Title: Gpi (Glucose-6-phosphate isomerase), Rattus norvegicus

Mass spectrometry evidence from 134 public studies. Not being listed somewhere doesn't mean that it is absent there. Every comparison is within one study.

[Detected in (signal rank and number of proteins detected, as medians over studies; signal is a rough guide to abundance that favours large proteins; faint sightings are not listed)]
  thymus [#22 of 3800 (1 study)]
  lateral septum [#35 of 3800 (1 study)]
  medial amygdala [#45 of 4500 (1 study)]
  cultured neuronal cells [#57 of 6300 (1 study)]
  left atrium [#54 of 5600 (1 study)]
  medial prefrontal cortex [#51 of 4500 (1 study)]
  frontal cortex [#64 of 5800 (2 studies, 41 to 88)]
  INS-1 832/13 cells [#49 of 3200 (1 study)]
  right atrium [#67 of 5700 (1 study)]
  neurointermediate lobe of pituitary [#78 of 7400 (2 studies, 54 to 100)]
  hippocampus [#62 of 4000 (11 studies, middle half 46 to 86)]
  visual cortex [#43 of 1900 (1 study)]
  PC12 cells [#59 of 3600 (3 studies, 34 to 140)]
  cardiomyocytes [#66 of 3500 (4 studies, 55 to 240)]
  left ventricle [#84 of 5400 (1 study)]
  INS-1 cells [#83 of 5000 (1 study)]
  INS-1E cells [#96 of 6300 (2 studies, 76 to 120)]
  neocortex [#80 of 3300 (1 study)]
  brain [#87 of 3200 (9 studies, middle half 65 to 110)]
  cochlea [#69 of 2000 (1 study)]
  nucleus accumbens [#120 of 5900 (2 studies, 34 to 200)]
  gastrocnemius muscle [#31 of 400 (1 study)]
  plantaris muscle [#52 of 1100 (1 study)]
  spinal dorsal horn [#69 of 1700 (1 study)]
  oligodendrocyte precursor cells [#98 of 3400 (1 study)]
  primitive heart tube [#160 of 7100 (1 study)]
  NR8383 macrophages [#67 of 1300 (1 study)]
  right ventricle [#100 of 3200 (2 studies, 89 to 120)]
  skeletal muscle [#100 of 2600 (2 studies, 41 to 160)]
  trigeminal ganglion [#140 of 4800 (1 study)]
  retina [#47 of 520 (2 studies, 39 to 55)]
  spinal cord [#160 of 5500 (4 studies, 130 to 200)]
  ovary [#110 of 2400 (1 study)]
  heart ventricle [#100 of 2100 (1 study)]
  cardiomyocyte-neuron co-culture [#110 of 2500 (1 study)]
  C6 cells [#76 of 1100 (2 studies, 33 to 120)]
  astrocytes [#120 of 2200 (2 studies, 66 to 170)]
  NR8383 cells [#150 of 3700 (2 studies, 82 to 220)]
  cerebellar white matter [#190 of 4900 (1 study)]
  cardiac fibroblasts [#150 of 2800 (1 study)]
  heart primordium [#250 of 7200 (1 study)]
  cortical neurons [#170 of 3300 (2 studies, 130 to 210)]
  submandibular gland [#210 of 4700 (1 study)]
  heart left ventricle [#180 of 3300 (5 studies, 140 to 270)]
  heart [#140 of 2100 (14 studies, middle half 130 to 220)]
  muscle [#120 of 1400 (1 study)]
  cerebellum molecular layer [#240 of 5100 (1 study)]
  RCS cells [#200 of 3400 (1 study)]
  cerebral cortex [#220 of 3900 (1 study)]
  tibialis anterior muscle [#90 of 640 (1 study)]
  ependymal cells [#140 of 1100 (1 study)]
  kidney [#260 of 4000 (6 studies, 210 to 560)]
  colon [#180 of 1800 (1 study)]
  skin [#120 of 780 (1 study)]
  prostate [#330 of 3900 (1 study)]
  cerebrospinal fluid [#170 of 990 (1 study)]
  testis [#320 of 3000 (4 studies, 300 to 880)]
  kidney tubules [#480 of 5900 (1 study)]
  Sertoli cells [#410 of 4400 (1 study)]
  spermatids [#420 of 4200 (1 study)]
  liver [#360 of 3000 (14 studies, middle half 260 to 490)]
  spleen [#340 of 2600 (1 study)]
  lung [#510 of 5100 (3 studies, 330 to 800)]
  spermatocytes [#480 of 4300 (1 study)]
  primary hepatocytes [#360 of 2200 (1 study)]
  urine [#350 of 1900 (1 study)]
  glomerulus [#680 of 6200 (1 study)]
  R28 cells [#620 of 4200 (1 study)]
  bone marrow mesenchymal stromal cells [#850 of 7300 (1 study)]
  bronchoalveolar lavage fluid [#240 of 470 (1 study)]
  atrial cardiomyocytes [#1200 of 4400 (1 study)]
  liver microtissues [#570 of 880 (1 study)]
  biotube graft [#1000 of 1600 (1 study)]

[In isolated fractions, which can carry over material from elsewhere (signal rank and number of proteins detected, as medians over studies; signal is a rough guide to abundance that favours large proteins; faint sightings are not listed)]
  prefrontal cortex, synaptosol [#17 of 850 (1 study)]
  INS-1E cells, cytoplasm [#49 of 6800 (1 study)]
  juxtamedullary renal cortex, depleted of abundant proteins [#23 of 1500 (1 study)]
  hippocampus, synaptoneurosomes [#42 of 3800 (1 study)]
  outer renal cortex, depleted of abundant proteins [#28 of 1500 (1 study)]
  frontal cortex, synaptosomes [#70 of 6700 (1 study)]
  cultured neuronal cells, culture medium [#48 of 2900 (1 study)]
  prefrontal cortex, cytosol [#33 of 1200 (2 studies)]
  NR8383 macrophages, culture medium [#24 of 540 (1 study)]
  prefrontal cortex, non-synaptic mitochondria [#36 of 960 (1 study)]
  NR8383 cells, culture medium [#37 of 450 (1 study)]
  prefrontal cortex, synaptosomes [#80 of 1800 (1 study)]
  cultured neurons, membranes [#100 of 2300 (1 study)]
  striatum, membranes [#110 of 2400 (1 study)]
  hippocampus, synaptosomes [#100 of 2100 (1 study)]
  neonatal ventricular myocytes, culture medium [#55 of 620 (1 study)]
  PC12 cells, culture medium [#94 of 1600 (2 studies, 36 to 150)]
  C6 cells, culture medium [#62 of 630 (1 study)]
  precision-cut lung slices, culture medium [#56 of 220 (1 study)]
  primary hepatocytes, culture medium [#130 of 720 (1 study)]
  heart, mitochondria [#180 of 790 (1 study)]
  spermatids, manchette [#360 of 1700 (1 study)]
  liver, microsomes [#700 of 5400 (1 study)]
  right ventricle, mitochondria [#490 of 2500 (1 study)]

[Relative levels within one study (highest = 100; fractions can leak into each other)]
  skeletal muscle 100, brain 31, heart 20, kidney 15, down to spleen 6
  skeletal muscle 100, kidney 27, lung 13, testis 12
  brain 100, kidney 57, testis 31, liver 28
  fractions of INS-1E cells: cytoplasm 100, whole 36, nucleus 1, membranes 1

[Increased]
  supravalvar aortic stenosis vs sham control, both sedentary [left ventricle myocardium of adult Wistar rats]: 4.3-fold (n=10)
  3 days of differentiation vs undifferentiated myoblasts [membrane-enriched fraction of rat L6 myoblast cell line differentiated into myotubes]: 1.7-fold (n=3)
  7-day myotubes vs undifferentiated myoblasts [membrane-enriched fraction of rat L6 myoblast cell line differentiated into myotubes]: 3.1-fold (n=3)
  ZSF1 obese HFpEF vs WKY control [liver of rats]: 2.3-fold (n=5)
  3 h after oleic acid vs before treatment [lung tissue of rats]: 1.5-fold (n=3)

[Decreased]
  bile acid diet (1% w/w, 10 days) vs control diet [colonic epithelial cells isolated from male Wistar Munich rats]: 1.3-fold (n=5)
  Tbx18 transduction vs GFP transduction [neonatal rat ventricular myocytes in culture]: 1.5-fold (n=5)

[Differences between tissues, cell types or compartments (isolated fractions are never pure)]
  synaptic vesicle fraction vs synaptosome fraction [Rattus norvegicus brain]: 5.9-fold lower (n=3)
  brain vs liver [Rattus norvegicus]: 3.4-fold higher (n=3)
  C6 glioma cells vs astrocytes [Rattus norvegicus]: 2.1-fold higher (n=11)
  cardiac fibroblasts vs cardiomyocytes [Rattus norvegicus]: 2.3-fold lower (n=3)
  defect callus with scaffold vs contralateral bone, diabetic rats, 21 days [femoral bone tissue of rats]: 1.3-fold lower (n=4)
  cytoplasm vs total lysate [Rattus norvegicus INS-1E cells]: 2.1-fold higher (n=3)
  membrane fraction vs total lysate [Rattus norvegicus INS-1E cells]: 73-fold lower (n=3)
  nucleus vs total lysate [Rattus norvegicus INS-1E cells]: 51-fold lower (n=3)
  kidney vs lung [Rattus norvegicus]: 2.3-fold higher (n=8, technical repeats)
  kidney vs liver [Rattus norvegicus]: 1.9-fold higher (n=3)
  tubules vs glomeruli, after ex vivo perifusion [Rattus norvegicus]: 1.5-fold higher (n=3)
  liver vs brain [Rattus norvegicus]: 4.7-fold lower (n=8, technical repeats)
  lung vs kidney [Rattus norvegicus]: 2.2-fold lower (n=4)
  skeletal muscle vs liver, both fresh frozen [Rattus norvegicus]: 8.6-fold higher (n=4)
  skeletal muscle vs heart [Rattus norvegicus]: 6-fold higher (n=8, technical repeats)
  leg muscle vs kidney [Rattus norvegicus]: 4-fold higher (n=4)
  testis vs liver, both fresh frozen [Rattus norvegicus]: 1.5-fold higher (n=4)
  testis vs kidney [Rattus norvegicus]: 2.2-fold lower (n=4)